Title: Secreted protein (SCO3966) in Streptomyces coelicolor

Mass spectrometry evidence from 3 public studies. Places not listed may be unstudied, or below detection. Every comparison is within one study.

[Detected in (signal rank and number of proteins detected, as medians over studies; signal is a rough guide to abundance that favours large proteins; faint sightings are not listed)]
cultured cells: no. 810 of 1900 (2 studies, 670 to 950)

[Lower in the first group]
Streptomyces coelicolor colonies grown on SFM agar | strain 2H1A vs wild type | 1.8x (n=3)
Streptomyces coelicolor colonies grown on SFM agar | strain 2H1I vs wild type | quantified only in Wild type (n=3)
Streptomyces coelicolor colonies grown on SFM agar | strain 8H1B vs wild type | 4.2x (n=3)
Streptomyces coelicolor colonies grown on SFM agar | strain 9H1A vs wild type | quantified only in Wild type (n=3)
Streptomyces coelicolor colonies grown on SFM agar | strain 9H1B vs wild type | 2.4x (n=3)
70S ribosome fractions from wild-type Streptomyces coelicolor A3(2) cells | tetracycline (0.25 µg/ml, 2 h) vs untreated, in wild type | 1.7x (n=4)